**His-tagged ketohexokinase-C pull-down versus empty vector in human MDA-MB-231 breast cancer cells**

KHK-C is the high-affinity ketohexokinase isoform that mainly handles dietary fructose in liver, kidney and intestine. In this experiment MDA-MB-231 breast cancer cells expressing His-tagged KHK-C or empty vector were lysed without fructose exposure. His-tagged proteins and their associated partners were purified on nickel-NTA beads.

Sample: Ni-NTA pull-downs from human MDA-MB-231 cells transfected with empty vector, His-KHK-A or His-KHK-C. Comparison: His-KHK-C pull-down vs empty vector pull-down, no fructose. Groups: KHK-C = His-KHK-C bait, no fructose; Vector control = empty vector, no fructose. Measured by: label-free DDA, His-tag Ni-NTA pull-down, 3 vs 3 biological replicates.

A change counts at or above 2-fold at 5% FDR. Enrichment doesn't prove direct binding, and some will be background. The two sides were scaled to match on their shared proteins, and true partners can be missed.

Of 1641 proteins compared, 1 was enriched.

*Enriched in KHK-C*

| symbol | protein | factor |
| --- | --- | --- |
| KHK | Ketohexokinase | 2100× |

The bait, ketohexokinase, is clearly enriched over the vector control. Because the KHK-A and KHK-C isoforms share most of their sequence, the bait's peptides do not on their own distinguish the isoforms.